Mcoln1, Mucolipin-1, Mus musculus

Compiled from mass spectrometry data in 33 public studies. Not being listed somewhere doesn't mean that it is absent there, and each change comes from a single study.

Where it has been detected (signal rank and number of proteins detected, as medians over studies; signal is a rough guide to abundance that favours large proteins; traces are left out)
mast cells — #1800 of 6600 (1 study)
oocytes — #1700 of 4800 (2 studies, 1500 to 1900)
GT1-7 cells — #2200 of 3700 (1 study)
liver-recruited macrophages — #2700 of 4600 (1 study)
full-grown oocytes — #2300 of 3400 (1 study)
primary neurons — #4200 of 9200 (1 study)
pancreatic cancer cells — #3900 of 7100 (1 study)
heart left ventricle — #3400 of 5000 (1 study)
kidney tubules — #3800 of 6100 (2 studies, 3700 to 3900)
liver sinusoidal endothelial cells — #4000 of 6500 (1 study)
embryonic fibroblasts — #4200 of 6700 (1 study)
MH22a cells — #4100 of 6300 (1 study)
E0771 cells — #4100 of 6000 (1 study)
kidney glomerulus — #5100 of 8800 (1 study)
prefrontal cortex — #4400 of 6400 (1 study)
thalamus — #5200 of 8800 (1 study)
brain — #5600 of 9900 (1 study)
kidney — #6600 of 11000 (1 study)
liver — #6900 of 11000 (1 study)

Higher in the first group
Compound 27 Elovl1 inhibitor (7 days) vs vehicle, in membrane fraction of bone marrow cells from INR leukemic mice co-cultured with bone marrow endothelial cells: 2.3-fold (n=3)
IL-4 vs untreated, in cultured primary mouse mast cells: 1.5-fold (n=4)
IgE and IL-4 vs untreated, in cultured primary mouse mast cells: 2.3-fold (n=4)
IL-4 and IL-33 vs untreated, in cultured primary mouse mast cells: 1.5-fold (n=4)
IgE, IL-4 and IL-33 vs untreated, in cultured primary mouse mast cells: 1.5-fold (n=4)
Ndufs4 knockout vs non-targeting control, in allograft tumors of mouse melanoma cells grown in C57BL/6 mice: 1.4-fold (n=4)
beta-cell Vps41 knockout vs floxed control, in pancreatic islets of female mice: 2.8-fold (n=3)

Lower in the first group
anti-CD40 (40 h) vs naive, in B cells purified from lymph nodes of adult C57BL/6 mice: quantified only in naive (n=3)
anti-IgM (40 h) vs naive, in B cells purified from lymph nodes of adult C57BL/6 mice: quantified only in naive (n=3)
anti-IgM + anti-CD40 (40 h) vs naive, in B cells purified from lymph nodes of adult C57BL/6 mice: quantified only in naive (n=3)
anti-IgM + anti-CD40 + IL-4 (40 h) vs naive, in B cells purified from lymph nodes of adult C57BL/6 mice: 5.3-fold (n=3)
wild-type C. rodentium-attached cells (6 dpi) vs uninfected, in EpCAM+ colonic epithelial cells sorted from distal colon of C57BL/6 mice: 3.6-fold (n=3)
CRM12 C. rodentium-attached cells (6 dpi) vs uninfected, in EpCAM+ colonic epithelial cells sorted from distal colon of C57BL/6 mice: 3.3-fold (n=3)
GLP-1RA vs vehicle, in hypothalamus of male diet-induced obese C57BL/6J mice: 1.6-fold (n=5)
CDAHFD vs regular chow, in liver of mice: 2.3-fold (n=6)
postnatal day 5 vs day 2, in oocytes isolated from mouse ovaries: 1.9-fold (n=6)

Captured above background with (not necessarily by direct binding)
LysoTag lysosome IP vs mock IP, wild-type VPS35, in anti-HA pull-downs from immortalized mouse embryonic fibroblasts: 26-fold (n=6)
LysoTag lysosome IP vs mock IP, in anti-HA pull-downs from homozygous VPS35 D620N knock-in mouse embryonic fibroblasts: 9.7-fold (n=6)
hydroxylamine-treated vs no-hydroxylamine control, untreated cells, in acyl-biotin exchange pull-downs from immortalized mouse bone marrow-derived macrophages: quantified only in untreated HA+ (n=3)
hydroxylamine-treated vs no-hydroxylamine control, LPS-stimulated cells, in acyl-biotin exchange pull-downs from immortalized mouse bone marrow-derived macrophages: quantified only in LPS HA+ (n=3)
TMEM192-3xHA anti-HA LysoIP vs untagged background, cells without human APOE, in anti-HA lysosome immunoprecipitates from mouse Neuro-2a neuroblastoma cells: 23-fold (n=3)
TMEM192-3xHA anti-HA LysoIP vs untagged background, cells expressing human APOE3, in anti-HA lysosome immunoprecipitates from mouse Neuro-2a neuroblastoma cells: 19-fold (n=3)
TMEM192-3xHA anti-HA LysoIP vs untagged background, cells expressing human APOE4, in anti-HA lysosome immunoprecipitates from mouse Neuro-2a neuroblastoma cells: 14-fold (n=3)

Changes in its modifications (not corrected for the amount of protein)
S547 phosphorylation (Q99J21): dexamethasone vs untreated, both insulin-stimulated, in mouse 3T3-L1 adipocytes differentiated in culture: 2.4-fold lower (n=4)
S547 phosphorylation (Q99J21): dexamethasone vs untreated, both unstimulated, in mouse 3T3-L1 adipocytes differentiated in culture: 2.1-fold lower (n=4)
S547 phosphorylation (Q99J21): HBSS starvation (1 h) vs fed DMEM, in ULK1-re-expressing cells, in ULK1/ULK2 double knockout mouse embryonic fibroblasts: 1.7-fold lower (n=5)
S547 phosphorylation (Q99J21): 450 mOsm/l medium vs 350 mOsm/l control, both at 37 °C, in quiescent primary lung fibroblasts from mice, grown to confluence in culture: 1.9-fold higher (n=2)
T34 phosphorylation (Q99J21): HBSS starvation (1 h) vs fed DMEM, in ULK1-re-expressing cells, in ULK1/ULK2 double knockout mouse embryonic fibroblasts: 1.9-fold lower (n=5)
T34 phosphorylation (Q99J21): Fgfr2 lacking exon 18 overexpression vs GFP, in mouse NMuMG mammary epithelial cells stably expressing the indicated construct: 1.9-fold higher (n=4)
Y22 phosphorylation (Q99J21): dexamethasone vs untreated, both insulin-stimulated, in mouse 3T3-L1 adipocytes differentiated in culture: 1.6-fold lower (n=4)